# LOC100780407 FAS1 domain-containing protein in Glycine max

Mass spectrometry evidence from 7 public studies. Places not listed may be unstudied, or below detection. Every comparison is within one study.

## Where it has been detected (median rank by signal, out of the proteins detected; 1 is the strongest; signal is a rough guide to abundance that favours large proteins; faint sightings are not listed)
  alternative protein food  #290 of 4300 (1 study)
  seed  #390 of 3500 (1 study)
  leaf  #350 of 1900 (3 studies, 300 to 510)
  leaf (Glycine max with Tetranychus urticae)  #470 of 840 (1 study)
  tofu  #610 of 1300 (1 study)
  miso (microbial community with Glycine max)  #720 of 1200 (1 study)
  tempeh (microbial community with Glycine max)  #720 of 1100 (1 study)
  root  #2600 of 5500 (1 study)